**PA 40:7**

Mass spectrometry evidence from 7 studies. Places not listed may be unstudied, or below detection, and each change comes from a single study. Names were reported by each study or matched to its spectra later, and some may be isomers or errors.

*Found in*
blood serum (Homo sapiens): 1 study
liver (Mus musculus): 1 study
sciatic nerve (Mus musculus): 1 study
skeletal muscle (Mus musculus): 1 study
kidney (Mus musculus): 1 study
CH12 cells (Mus musculus): 1 study
brain (Mus musculus): 1 study
spinal cord (Mus musculus): 1 study